Small molecules in culture supernatants of Clostridium cadaveris

Clostridium cadaveris is an anaerobic, spore-forming gut bacterium, and the strains here are isolates from the Human Microbiome Project. Each was grown anaerobically in one of three rich broths: brain heart infusion, reinforced clostridial medium or tryptic soy broth. The spent medium was cleaned up by solid-phase extraction to remove salts and polar medium components, and then analysed by reverse-phase LC-MS/MS.

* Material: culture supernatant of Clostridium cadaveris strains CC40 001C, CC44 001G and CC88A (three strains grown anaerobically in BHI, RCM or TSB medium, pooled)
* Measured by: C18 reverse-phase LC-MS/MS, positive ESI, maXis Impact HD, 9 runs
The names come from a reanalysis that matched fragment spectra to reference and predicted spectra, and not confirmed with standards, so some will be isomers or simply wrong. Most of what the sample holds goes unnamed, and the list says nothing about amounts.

* cyclo(Tyr-Pro); identified in 3 of 9 runs
* Phe-C6:0; identified in 3 of 9 runs
* Phe-C8:0; identified in 3 of 9 runs
* Phe-C10:0; identified in 2 of 9 runs

Three N-acyl phenylalanines with six-, eight- and ten-carbon acyl chains were matched; gut bacteria are known to make N-acyl amino acids of this kind. The cyclic dipeptide cyclo(Tyr-Pro) is a common bacterial diketopiperazine, but it can also form from peptide digests in the broth. The supernatant was not compared with uninoculated medium, so secreted products cannot be separated from medium components.